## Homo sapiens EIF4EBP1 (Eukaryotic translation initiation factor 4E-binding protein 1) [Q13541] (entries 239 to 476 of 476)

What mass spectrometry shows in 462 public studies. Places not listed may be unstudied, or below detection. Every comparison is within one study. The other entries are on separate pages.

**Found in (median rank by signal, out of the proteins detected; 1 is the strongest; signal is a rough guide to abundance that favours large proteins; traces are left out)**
  pancreatic islets | rank 3900 of 6900 (1 study)
  RKO cells | rank 3800 of 6600 (4 studies, 2700 to 4100)
  H4 cells | rank 3400 of 5100 (1 study)
  OV81.2 cells | rank 4000 of 7200 (1 study)
  SKOV3-IP1 cells | rank 3800 of 6300 (1 study)
  JeKo-1 cells | rank 3500 of 5500 (1 study)
  SIG-M5 cells | rank 3600 of 5800 (1 study)
  MRC-5 cells (Homo sapiens with Simian adenovirus Y25 with Severe acute respiratory syndrome coronavirus 2) | rank 3700 of 5900 (1 study)
  AML cells | rank 3600 of 5700 (3 studies, 1800 to 3800)
  OCI-AML5 cells | rank 3700 of 5900 (1 study)
  OVSAHO cells | rank 3400 of 5000 (1 study)
  Hs 578T cells | rank 3600 of 5500 (1 study)
  endothelial colony forming cells | rank 4500 of 8300 (1 study)
  SW480 cells | rank 4500 of 8200 (4 studies, 3800 to 5800)
  MFM223 and MDA-MB-231 cells | rank 4100 of 6900 (1 study)
  H460 cells | rank 4000 of 6500 (1 study)
  SKM-1 cells | rank 3900 of 6000 (1 study)
  TEX cells | rank 4100 of 6800 (1 study)
  MRC-5 cells | rank 3900 of 5900 (1 study)
  LNCaP cells | rank 4000 of 6300 (3 studies, 1500 to 4100)
  NCI-H929 cells | rank 4700 of 8500 (1 study)
  gastric cancer cell lines | rank 4400 of 7500 (1 study)
  A549 cells (Homo sapiens with Simian adenovirus Y25 with Severe acute respiratory syndrome coronavirus 2) | rank 4000 of 6400 (1 study)
  OE33 cells | rank 3700 of 5500 (1 study)
  peripheral blood leukemia cells | rank 3900 of 5800 (1 study)
  GP2d cells | rank 4000 of 6200 (1 study)
  MM6 cells | rank 3900 of 5900 (1 study)
  QBI-293 cells | rank 4300 of 7000 (1 study)
  dermal microvascular endothelial cells | rank 4300 of 6500 (1 study)
  NALM-6 cells | rank 4900 of 8100 (1 study)
  liver sinusoidal endothelial cells | rank 4500 of 6800 (1 study)
  U1 cells (Homo sapiens with Human immunodeficiency virus 1) | rank 4400 of 6400 (1 study)
  IMR-90 cells | rank 4900 of 8100 (1 study)
  NCI-H1975 cells | rank 5000 of 7900 (1 study)
  head and neck squamous cell carcinoma tumor | rank 5300 of 9200 (1 study)
  SW620 cells | rank 5000 of 7900 (1 study)
  AsPC-1 cells | rank 4600 of 6700 (1 study)
  BE(2)-C cells | rank 4800 of 7400 (1 study)
  cultured cancer cells | rank 5100 of 8300 (1 study)
  HMC3 cells | rank 5100 of 8100 (2 studies, 4800 to 5300)
  JJN-3 cells | rank 5200 of 8400 (1 study)
  iPSC-derived dopaminergic neurons | rank 5500 of 8800 (1 study)
  A549 cells (Homo sapiens with Influenza A virus) | rank 5500 of 8600 (1 study)
  iPSC-derived macrophages | rank 6200 of 9100 (1 study)

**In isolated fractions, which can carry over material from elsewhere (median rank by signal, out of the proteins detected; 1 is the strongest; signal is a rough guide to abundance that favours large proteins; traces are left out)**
  UL3 cells, acid-soluble proteins | rank 47 of 340 (1 study)
  MDA-MB-231 cells, perchloric acid-soluble fraction | rank 140 of 540 (1 study)
  SW480 cells, culture medium | rank 670 of 5100 (1 study)
  MDS-L cells, nucleus | rank 470 of 2400 (1 study)
  neuroblastoma tumoroids, culture medium | rank 360 of 1200 (1 study)
  HEK293T cells, mitochondria | rank 750 of 2800 (1 study)
  NGP cells, plasma membrane | rank 1100 of 5500 (1 study)
  MDA-MB-231 cells, cytosol | rank 970 of 4200 (1 study)
  neuroblastoma xenograft, plasma membrane | rank 1100 of 4400 (1 study)
  engineered vascular tissue, soluble extract | rank 1500 of 8100 (1 study)
  LS1034 cells, culture medium | rank 1300 of 5700 (1 study)
  fibroblasts, cytosol | rank 1400 of 6100 (1 study)
  fibroblasts, cytosol (Homo sapiens with Murine respirovirus) | rank 1400 of 5900 (1 study)

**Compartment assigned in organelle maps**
  cytosol | NCI-H2009 cells, U2OS cells, HEK293 cells, SGBS adipocytes, SGBS preadipocytes, A549 cells

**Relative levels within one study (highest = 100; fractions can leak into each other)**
  haematopoietic and lymphoid cancer cell lines 100, large intestine cancer cell lines 68, stomach cancer cell lines 65, autonomic ganglia cancer cell lines 53, down to central nervous system cancer cell lines 18
  BT-549 cells 100, HCC1569 cells 77, HCC1937 cells 55, LCC2 cells 52, down to HCC70 cells 47
  BT-549 cells 100, SUM185PE cells 63, HCC1937 cells 54, HCC1599 cells 53, down to HCC2157 cells 42
  ME-1 cells 100, U-937 cells 89, MV4-11 cells 86, KG-1 cells 75, down to THP-1 cells 12
  A375 cells 100, SH-4 cells 61, G-361 cells 55, SK-MEL-1 cells 46, down to RPMI-7951 cells 44
  SK-N-AS cells 100, HEK293T cells 83, CAL-33 cells 61, Jurkat cells 45
  adipocytes 100, white adipose tissue 31, stromal vascular fraction 24
  K562 cells 100, SK-MEL-147 cells 86, MCF7 cells 42, NCI-H1975 cells 42, down to NCI-H2030 cells 22
  SW1990 cells 100, AsPC-1 cells 21, MIA PaCa-2 cells 19, HPAC cells 10, down to Panc 10.05 cells 2
  A2780 cells 100, ES-2 cells 71, JHOC-5 cells 61, NIH:OVCAR-3 cells 46, down to SK-OV-3 cells 15

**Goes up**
  human 22Rv1 prostate cancer cells; PeS-9 (4 µM, 48 h) vs DMSO vehicle: quantified only in PeS-9 48 h (n=3)
  human A549 lung adenocarcinoma cells pre-treated with interferon alpha; RTCB knockout vs non-targeting control, both pre-treated with interferon alpha: 1.8-fold (n=4)
  human A673 Ewing sarcoma cells; 3D culture vs 2D adherent culture, control shGFP cells: 1.6-fold (n=3)
  primary B cells isolated from human peripheral blood and cultured; EBV infection (4 days) vs uninfected: 1.9-fold (n=3)
  primary B cells isolated from human peripheral blood and cultured; EBV infection (7 days) vs uninfected: 1.5-fold (n=3)
  chromatin fraction of human BLaER1 cells; 24 h after induction vs uninduced, both DMSO vehicle: 2.5-fold (n=3)
  human Calu-3 cells; SARS-CoV-2 infection (24 h) vs mock: 1.7-fold (n=3)
  engineered cardiac microtissues from human embryonic stem cell-derived cardiomyocytes and fibroblasts; hESC-macrophage engraftment vs no macrophages, day 14: 1.9-fold (n=9)
  cultured human cells (FamC set); Torin vs DMSO: 2.2-fold (n=4)
  cultured human cells (FamB set); Torin vs DMSO: 2.1-fold (n=4)
  human cultured cells; cysteine vs untreated: 2.1-fold (n=3)
  laser-microdissected epithelial cells from human fallopian tube lesions and high-grade serous carcinoma; invasive carcinoma vs FOXJ1-negative epithelium: 3-fold (n=6)
  human HCCLM3 hepatocellular carcinoma cells; TGFB1 (10 ng/mL, 48 h) vs untreated: 2-fold (n=3)
  human HCT116 cells with auxin-inducible degron-tagged UPF1; auxin-induced UPF1 depletion (18 h) vs DMSO: 1.5-fold (n=5)
  human HCT116 cells with auxin-inducible degron-tagged UPF1; auxin-induced UPF1 depletion (24 h) vs DMSO: 1.7-fold (n=4)
  human HEK293 cells; MFN2 knockout vs wild type: 1.5-fold (n=5)
  human HEK cells with inducible His-tagged SPG7; doxycycline-induced SPG7 E409Q vs uninduced (DMSO): 1.7-fold (n=5)
  human HEK293T cells; NDUFAF4 knockout vs wild type: 2.1-fold (n=3)
  human HEK293T cells; NDUFB3 knockout vs wild type: 1.7-fold (n=3)
  human HEK293T cells; NDUFS2 knockout vs wild type: 3.1-fold (n=3)
  human HEK293T cells; cysteine-free medium vs complete medium (24 h): 1.6-fold (n=4)
  human HEK293T cells; cysteine-free vs cysteine-containing medium, non-targeting siRNA: 1.6-fold (n=3)
  human HEK293T cells; cysteine-free vs cysteine-containing medium, LRRC58 siRNA: 1.9-fold (n=3)
  human HEK293T cells; 0.2 mM CoCl2 (24 h) vs untreated: 1.9-fold (n=3)
  human Hep3B hepatoma cells with endogenous PNPLA3 (HiBiT-tagged); PNPLA3-I148M vs wild-type PNPLA3, both treated with oleic acid for 16 h: 1.3-fold (n=8)
  proliferative early-passage human IMR90 lung fibroblasts; DMAG-17 (3 days) vs untreated: 6.1-fold (n=3)
  proliferative early-passage human IMR90 lung fibroblasts; serum starvation (0.01% FBS, 1 day) vs complete medium: 2-fold (n=3)
  proliferative early-passage human IMR90 lung fibroblasts; hydrogen peroxide (2 h, lysed 24 h later) vs untreated: 2.2-fold (n=3)
  laser-microdissected inner epidermis (excluding stratum corneum) of human skin biopsies; lesional vs non-lesional skin of psoriasis patients: 1.7-fold (n=8)
  laser-microdissected inner epidermis (excluding stratum corneum) of human skin biopsies; lesional psoriasis skin vs healthy control skin: 1.5-fold (n=8)
  human JeKo-1 mantle cell lymphoma cells with CRISPR activation; RNF19B activation vs non-targeting control, both after CTL019 CAR-T cells: 1.8-fold (n=3)
  lysosomes isolated by Lyso-IP from human K562 CRISPRi cells (total lysosomal extract); ATP6V1E1 knockdown vs non-targeting control: 5.7-fold (n=3)
  human LNCaP prostate cancer cells vs human RWPE-1 benign prostate epithelial cells; LNCaP prostate cancer cells vs benign RWPE-1 cells, both in MEM: 1.5-fold (n=3)
  human MCF7 breast cancer cells; long-term estrogen-deprived (LTED) cells in their own estrogen-free medium vs parental cells in normal medium: 1.7-fold (n=3)
  human MCF7 breast cancer cells; tamoxifen-resistant (TAMR) cells with 4-hydroxytamoxifen vs parental cells in normal medium: 1.5-fold (n=3)
  human MM1.S multiple myeloma cells; dexamethasone plus spironolactone 10 µM vs solvent control: 1.7-fold (n=4)
  human NCI-H1944 lung adenocarcinoma cells; IFN-γ (48 h) vs no IFN-γ, both with PTP4A1 siRNA: 1.4-fold (n=3)
  human pancreatic ductal adenocarcinoma cells; sotorasib plus JWJ-01-306 vs sotorasib alone (5 days): 1.6-fold (n=3)
  human PC-3 prostate cancer cells; β-boswellic acid (50 µM, 48 h) vs untreated: 1.6-fold (n=3)
  in vitro differentiated human SGBS adipocytes; 10 µM TBBPA vs DMSO (8 days): 2.4-fold (n=4)
  full-thickness skin biopsies from leg wounds of healthy older adults; 2 days after wounding vs 1 day after wounding: 1.7-fold (n=14)
  human SKOV3-IP1 ovarian cancer cells; 500 nM decitabine vs untreated: 2-fold (n=3)
  human pluripotent stem cells differentiating into cerebral organoids; 8 days vs 0 min of differentiation: 1.5-fold (n=4)
  human SW1222 colorectal cancer cells; acidic pH 6.4 vs pH 7.4, both in hypoxia: 2-fold (n=3)
  human THP-1 cells; Semliki Forest virus infection vs mock: 1.8-fold (n=4)
  human U-2 OS osteosarcoma cells; CPSF6 knockdown vs non-silencing control, both at 37 °C: 1.9-fold (n=4)
  human U2OS cells; EL133 vs DMSO: 1.7-fold (n=4)
  human U2OS cells; Bardoxolone vs DMSO: 1.8-fold (n=4)
  primary human umbilical vein endothelial cells (HUVEC); 1 mM glyoxal (48 h) vs untreated: 1.8-fold (n=4)
  primary human umbilical vein endothelial cells (HUVEC) cultured in vitro; 1 mM glyoxal (48 h) vs untreated: 1.7-fold (n=4)
  human VL-17A cells (HepG2 derivative overexpressing alcohol dehydrogenase and CYP2E1); 100 mM ethanol for 48 h vs untreated: 1.5-fold (n=5)

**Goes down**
  human 1BR3-hTERT immortalized fibroblasts; 6 Gy irradiation (48 h) vs untreated, in PBRM1 knockout cells: 1.8-fold (n=2)
  BRAF-inhibitor-resistant human A375R melanoma cells selected with PLX4032 vs human A375 melanoma cells; BRAF-inhibitor-resistant A375R vs parental A375, both DMSO-treated: 2.2-fold (n=4)
  human A549 lung carcinoma cells (lysate); actinomycin D + nutlin-3a vs untreated: 3.8-fold (n=3)
  human A549 lung carcinoma cells; PRDX6 knockdown vs control siRNA: 1.9-fold (n=3)
  human A549 lung carcinoma cells; 4 Gy ionizing radiation vs unirradiated, both control siRNA: 1.7-fold (n=3)
  human A549-ACE2 cells; SARS-CoV-2 infection (24 h) vs mock: 2.2-fold (n=4)
  human ASC/TERT1 adipose-derived mesenchymal stem cells carrying an empty vector; osteogenic induction for 14 days vs growth medium (day 0), mock control cells: 1.9-fold (n=3)
  cultured human cells; FBL knockdown vs scrambled control, 96 h: 1.3-fold (n=3)
  normal human dermal fibroblasts cultured in vitro; conversion into adipocyte-like cells vs non-converted fibroblasts: 11-fold (n=6)
  human neural stem cells differentiated in culture for 14 days vs human neural stem cells in culture; 14 days of differentiation (PBS) vs undifferentiated: 1.9-fold (n=3)
  adipocytes differentiated in culture from stromal vascular fraction cells of human subcutaneous adipose tissue; rosiglitazone vs solvent control: 6.3-fold (n=7)
  embryoid bodies differentiated from human hi12 iPSCs vs human hi12 induced pluripotent stem cells; embryoid bodies vs iPSCs: 1.7-fold (n=3)
  patient-derived GNS166 glioma stem cells cultured as adherent neural stem cell cultures; 5 µM FRB44 vs untreated: 1.7-fold (n=4)
  human GSC456 glioblastoma stem cells; YRDC knockdown vs control knockdown, both in high threonine medium: 1.5-fold (n=4)
  human HCT116 colorectal cancer cells; CSC-enriched spheroids in serum-free 3D culture vs adherent parental cells in serum-containing medium: 7.1-fold (n=3)
  human HEK293 cells; MFN2-FLAG re-expression vs MFN2 knockout: 1.6-fold (n=5)
  human HEK293 cells; AOX expression in COX6B1 knockout vs COX6B1 knockout: 1.7-fold (n=3)
  human HEK293T cells; chronic heat stress 39 °C for 4 days vs 37 °C, wild type: 5.5-fold (n=3)
  human HEK293T cells; chronic heat stress 39 °C for 4 days vs 37 °C, Hsp90α knockout: 3.7-fold (n=3)
  human HEK293T cells; chronic heat stress 39 °C for 1 day vs 37 °C, Hsp90β knockout: 1.8-fold (n=3)
  human HEK293T cells; chronic heat stress 39 °C for 4 days vs 37 °C, Hsp90β knockout: 4.3-fold (n=3)
  human HEK293T cells; MG132 vs DMSO in complete medium: 1.8-fold (n=4)
  human HEK293T cells; MG132 vs DMSO in cysteine-free medium: 3.1-fold (n=4)
  human HL-60 acute myeloid leukemia cells; venetoclax-azacitidine resistant subline vs parental: 1.9-fold (n=4)
  human HMC3 microglial cells; Torin2 (24 h) vs DMSO: 1.7-fold (n=3)
  human hiPSC-derived Ngn2-induced neurons vs human hiPSCs; Ngn2-induced neurons (18 days) vs hiPSCs: 5.9-fold (n=2)
  day-12 induced neurons derived from human H9 embryonic stem cells; FAM134A/C double knockout vs wild type: 1.6-fold (n=3)
  day-12 induced neurons derived from human H9 embryonic stem cells; FAM134A/B/C triple knockout vs wild type: 2.7-fold (n=3)
  day-12 induced neurons derived from human H9 embryonic stem cells; FAM134A/B/C and TEX264 quadruple knockout vs wild type: 2.8-fold (n=3)
  day-12 induced neurons derived from human H9 embryonic stem cells; FAM134A/B/C, TEX264 and CCPG1 quintuple knockout vs wild type: 3-fold (n=3)
  small extracellular vesicles from the supernatant of human iPSC-derived astrocytes; JC polyomavirus infection (day 14) vs mock infection: 2.4-fold (n=4)
  human jejunal enteroids derived from adult stem cells; apical-out suspension culture vs Matrigel culture, both in differentiation medium for 6 days: 1.8-fold (n=4)
  human K562 leukemia cells; CDS2 knockout vs control sgRNA: 1.5-fold (n=4)
  lysosomes isolated by Lyso-IP from human K562 CRISPRi cells (total lysosomal extract); MYLIP knockdown vs non-targeting control: 1.8-fold (n=3)
  immortalized human KM155C25 skeletal muscle satellite cells; differentiation day 3 (72 h) vs proliferating myoblasts (day -1): 1.3-fold (n=3)
  human LNCaP cells grown in charcoal-stripped serum medium; 10 nM R1881 vs ethanol vehicle: 1.6-fold (n=3)
  human MDA-MB-231 breast cancer cells; palbociclib (7 days) vs DMSO, in serum-containing medium: 1.4-fold (n=2)
  human ReNcell neural stem cells differentiated into neurons; day 8 vs day 0 of neuronal induction, 2D culture: 2.1-fold (n=2)
  human ReNcell neural stem cells differentiated into neurons; day 18 vs day 0 of neuronal induction, 2D culture: 2.9-fold (n=2)
  human ReNcell neural stem cells differentiated into neurons; day 8 vs day 0 of neuronal induction, 3D culture: 2.4-fold (n=2)
  human ReNcell neural stem cells differentiated into neurons; day 18 vs day 0 of neuronal induction, 3D culture: 5.3-fold (n=2)
  human SH-SY5Y neuroblastoma cells; differentiated vs undifferentiated, wild type: 1.6-fold (n=3)
  human SH-SY5Y neuroblastoma cells; FT671 vs DMSO, undifferentiated: 1.5-fold (n=3)
  human SH-SY5Y neuroblastoma cells; retinoic acid in 10% FBS for 6 days vs undifferentiated: 2.4-fold (n=3)
  human SH-SY5Y neuroblastoma cells; retinoic acid then retinoic acid plus TPA in 10% FBS for 6 days vs undifferentiated: 1.9-fold (n=3)
  human SH-SY5Y neuroblastoma cells; retinoic acid in 3% FBS for 6 days vs undifferentiated: 2.4-fold (n=3)
  undifferentiated human THP-1 monocytic cells; 20 nm ammonium gold nanoparticles (15 µg/mL, 24 h) vs untreated: 1.6-fold (n=3)
  human THP-1 monocytic cells; 40 nM bis-HTE-dd-cGAMP for 18 h vs untreated: 1.7-fold (n=4)
  PMA-differentiated human THP-1 macrophages; MVA infection (12 h) vs mock-infected (12 h): 1.4-fold (n=2)
  PMA-differentiated human THP-1 macrophages; MVA infection with cytosine arabinoside (12 h) vs mock-infected (12 h): 1.4-fold (n=2)
  PMA-differentiated human THP-1 macrophages vs human THP-1 cells; PMA-differentiated M0 macrophages vs undifferentiated THP-1 monocytes: 4.4-fold (n=3)
  human U251 glioblastoma cells under continuous temozolomide treatment; temozolomide for 6 days vs untreated: 1.5-fold (n=5)

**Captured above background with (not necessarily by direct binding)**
  anti-FLAG pull-downs from human cells expressing FLAG-tagged constructs; RP11-433J24.5 microprotein pull-down vs FLAG control: quantified only in RP11-433J24.5 bait (n=3)
  APEX2 proximity-labelling streptavidin pull-downs from human HEK293 Flp-In T-REx cells; APEX2-ULK1 vs APEX2 alone, both with FIP200 siRNA: 2.8-fold (n=3)
  GlcNAz click-chemistry pull-downs from human HEK293T cells; GlcNAz labeling vs no GlcNAz: 4.4-fold (n=3)
  nucleic acid affinity pull-downs from lysates of human THP-1 cells; 5' cap0 ssRNA vs 5' hydroxyl ssRNA: 27-fold (n=3)
  nucleic acid affinity pull-downs from lysates of human THP-1 cells; 5' cap1 ssRNA vs 5' hydroxyl ssRNA: 7.9-fold (n=3)
  nucleic acid affinity pull-downs from lysates of human THP-1 cells; 5' cap0 dsRNA vs 5' hydroxyl dsRNA: quantified only in dsRNA-CAP0 (n=4)

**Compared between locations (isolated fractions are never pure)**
  Homo sapiens; primary adipocytes vs stromal vascular fraction: 3.8-fold higher (n=7)
  Homo sapiens CD4+ T cells; nucleus vs cytosol, resting cells: 1.8-fold lower (n=3)
  Homo sapiens CD4+ T cells; membrane/organelle fraction vs cytosol, resting cells: 1.4-fold lower (n=3)
  Homo sapiens; immortalized HCMEC/D3 cells vs primary HBMVEC: 1.6-fold lower (n=3)
  Homo sapiens; islets vs exocrine tissue, non-pregnant: 2.5-fold lower (n=6)
  Homo sapiens; fibroblast-like synoviocytes vs mesenchymal stromal cells: 8.7-fold lower (n=5)

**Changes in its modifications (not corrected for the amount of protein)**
  S101 phosphorylation (Q13541): human A549 cells; HBSS starvation (1 h) vs fed DMEM: 3.6-fold higher (n=6)
  S101 phosphorylation (Q13541): human NCI-H358 lung cancer cells; MRTX1257 (72 h) vs DMSO: 1.6-fold lower (n=4)
  S101 phosphorylation (Q13541): human MIA PaCa-2 pancreatic cancer cells; MRTX1257 (24 h) vs DMSO: 1.5-fold lower (n=4)
  S101 phosphorylation (Q13541): differentiated human SGBS adipocytes at day 12; 2 µM rosiglitazone vs solvent control: 2-fold lower (n=4)
  S112 phosphorylation (Q13541): human ACHN kidney cancer cells with RICTOR shRNA; ionizing irradiation vs not irradiated, RICTOR knockdown: 6.7-fold higher (n=4)
  S112 phosphorylation (Q13541): human BT20 breast cancer cells; FGF7 (8 min) vs untreated: 5.5-fold higher (n=2)
  S112 phosphorylation (Q13541): human OE19 oesophageal adenocarcinoma cells; lapatinib (24 h) vs DMSO: 3.6-fold lower (n=3)
  S112 phosphorylation (Q13541): human pancreatic ductal adenocarcinoma cells; copanlisib plus subasumstat (24 h) vs vehicle control (24 h): 1.5-fold lower (n=3)
  S112 phosphorylation (Q13541): human retinal pigment epithelial cells; okadaic acid vs untreated: 2-fold higher (n=3)
  S112 phosphorylation (Q13541): human U2OS osteosarcoma cells; ionizing irradiation vs untreated, urea lysis: 7.3-fold higher (n=3)
  S112 phosphorylation (Q13541): human U2OS osteosarcoma cells; ionizing irradiation vs untreated, RNA-Bee lysis: 11-fold higher (n=3)
  S2 phosphorylation (Q13541): human RPE1 epithelial cells; DYRK1B-SFB overexpression (doxycycline, 36 h) vs DYRK1B control line: 1.5-fold higher (n=2)
  S65 phosphorylation (Q13541): human 5637 bladder cancer cells; hypoxia and glucose deprivation vs normoxia and glucose-replete: 2.4-fold lower (n=3)
  S65 phosphorylation (Q13541): human A549 cells; HBSS starvation (1 h) vs fed DMEM: 2.4-fold lower (n=6)
  S65 phosphorylation (Q13541): FACS-sorted erythroid cells from in vitro differentiation of human CD34+ hematopoietic stem and progenitor cells; orthochromatic stage vs polychromatophilic stage: 3.7-fold higher (n=4)
  S65 phosphorylation (Q13541): human NCI-H358 lung cancer cells; MRTX1257 (24 h) vs DMSO: 1.6-fold lower (n=4)
  S65 phosphorylation (Q13541): human RPE1 epithelial cells; DYRK1B-SFB overexpression (doxycycline, 36 h) vs DYRK1B control line: 1.9-fold lower (n=2)
  S65 phosphorylation (Q13541): differentiated human SGBS adipocytes at day 12; 2 µM rosiglitazone vs solvent control: 2.4-fold lower (n=4)
  S65 phosphorylation (Q13541): human skin-derived mast cells cultured from skin; SCF (8 min) vs untreated: 3.8-fold higher (n=3)
  S65 phosphorylation (Q13541): human pluripotent stem cells differentiating into cerebral organoids; 8 days vs 0 min of differentiation: 1.5-fold lower (n=4)
  S65 phosphorylation (Q13541): human SW837 colorectal cancer cells; MRTX1257 (24 h) vs DMSO: 1.8-fold lower (n=4)
  S65 phosphorylation (Q13541): human T24 bladder cancer cells; hypoxia and glucose deprivation vs normoxia and glucose-replete: 9.3-fold lower (n=3)
  S83 phosphorylation (Q13541): human BT-474 cells; 10% serum (10 min) vs untreated: 1.7-fold higher (n=4)
  S83 phosphorylation (Q13541): human cardiac myocytes (HCM) in culture; 10% serum (10 min) vs untreated: 2.4-fold higher (n=4)
  S83 phosphorylation (Q13541): human DLD-1 cells; 10% serum (10 min) vs untreated: 1.6-fold higher (n=4)
  S83 phosphorylation (Q13541): human HCT116 cells; Salmonella infection (30 min) vs uninfected: 3.3-fold higher (n=3)
  S83 phosphorylation (Q13541): human HCT116 cells; Salmonella infection for 2 h vs 30 min: 2.5-fold lower (n=3)
  S85 phosphorylation (Q13541): human SU-DHL-4 cells; additional 10% serum (10 min) vs untreated: 140-fold higher (n=4)
  S94 phosphorylation (Q13541): human 5637 bladder cancer cells; hypoxia and glucose deprivation vs normoxia and glucose-replete: 2.5-fold lower (n=3)
  S94 phosphorylation (Q13541): human HCT116 cells; Salmonella infection (30 min) vs uninfected: 2-fold lower (n=3)
  S94 phosphorylation (Q13541): human U2OS osteosarcoma cells; ionizing irradiation vs untreated, RNA-Bee lysis: 5.6-fold higher (n=3)
  S96 phosphorylation (Q13541): patient-derived glioblastoma stem-like cells grown in culture; Humanin (200 nM, 12 h) vs untreated: 2.6-fold higher (n=3)
  S96 phosphorylation (Q13541): human HCT116 cells; Salmonella infection (30 min) vs uninfected: 2.2-fold lower (n=3)
  T10 phosphorylation (Q13541): human A549 cells; HBSS starvation (1 h) vs fed DMEM: 2.3-fold lower (n=6)
  T10 phosphorylation (Q13541): human SW-480 colorectal adenocarcinoma cells; LB-100 (4 µM, 12 h) vs untreated: 3.1-fold higher (n=4)
  T37 phosphorylation (Q13541): washed blood platelets from healthy adult volunteers; CRP-XL (10 µg/ml, 5 min) vs resting: 1.8-fold higher (n=5)
  T37 phosphorylation (Q13541): human DLD-1 cells; 10% serum (10 min) vs untreated: 840-fold higher (n=4)
  T37 phosphorylation (Q13541): left ventricle myocardium of adult humans; advanced heart failure vs non-failing control: 2.3-fold lower (n=8)
  T37 phosphorylation (Q13541): differentiated human SGBS adipocytes at day 12 vs human SGBS preadipocytes; differentiated adipocytes (solvent) vs preadipocytes: 2-fold lower (n=4)
  T37 phosphorylation (Q13541): human T24 bladder cancer cells; hypoxia and glucose deprivation vs normoxia and glucose-replete: 2.8-fold lower (n=3)
  T41 phosphorylation (Q13541): differentiated human SGBS adipocytes at day 12 vs human SGBS preadipocytes; differentiated adipocytes (solvent) vs preadipocytes: 2.1-fold lower (n=4)
  T46 phosphorylation (Q13541): mononuclear cells from acute myeloid leukemia patient blood, snap-frozen; overnight delay vs direct processing, both snap-frozen: 3.2-fold lower (n=2)
  T46 phosphorylation (Q13541): differentiated human SGBS adipocytes at day 12 vs human SGBS preadipocytes; differentiated adipocytes (solvent) vs preadipocytes: 2-fold lower (n=4)
  T50 phosphorylation (Q13541): differentiated human SGBS adipocytes at day 12; 2 µM rosiglitazone vs solvent control: 1.7-fold lower (n=4)
  T68 phosphorylation (Q13541): human HCT116 cells; Salmonella infection (30 min) vs uninfected: 2.2-fold lower (n=3)
  T68 phosphorylation (Q13541): differentiated human SGBS adipocytes at day 12; 2 µM rosiglitazone vs solvent control: 2.5-fold lower (n=4)
  T70 phosphorylation (Q13541): human NCI-H358 lung cancer cells; MRTX1257 (72 h) vs DMSO: 1.3-fold lower (n=4)
  T70 phosphorylation (Q13541): human HCT116 cells; Salmonella infection (30 min) vs uninfected: 1.7-fold lower (n=3)
  T70 phosphorylation (Q13541): human HCT116 cells; Salmonella infection (2 h) vs uninfected: 2.1-fold lower (n=3)
  T70 phosphorylation (Q13541): human MCF7 breast cancer cells; long-term oestrogen deprivation (LTED) vs estradiol-supplemented wild type: 2.6-fold lower (n=3)
  T70 phosphorylation (Q13541): differentiated human SGBS adipocytes at day 12; 2 µM rosiglitazone vs solvent control: 1.5-fold lower (n=4)
  T70 phosphorylation (Q13541): human T24 bladder cancer cells; hypoxia and glucose deprivation vs normoxia and glucose-replete: 7.1-fold lower (n=3)
  T77 phosphorylation (Q13541): human 5637 bladder cancer cells; hypoxia and glucose deprivation vs normoxia and glucose-replete: 2.7-fold higher (n=3)
  T77 phosphorylation (Q13541): human OVCAR5 ovarian cancer cells; cisplatin for 24 h vs untreated, V5-CT45 cells: 2.9-fold higher (n=4)
  T82 phosphorylation (Q13541): differentiated human SGBS adipocytes at day 12; 2 µM rosiglitazone vs solvent control: 7.7-fold higher (n=4)